Title: TG 12:0_34:3

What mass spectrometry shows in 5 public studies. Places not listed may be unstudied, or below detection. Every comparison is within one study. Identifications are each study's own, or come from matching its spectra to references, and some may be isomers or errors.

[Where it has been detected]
  blood plasma (Homo sapiens): 3 studies
  blood serum (Homo sapiens): 1 study

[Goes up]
  TLR4 ligand (48 h) vs no ligand, both preloaded with acetylated LDL [bone marrow-derived macrophages from male C57BL/6J mice]: quantified only in TLR4 + AcLDL (n=4)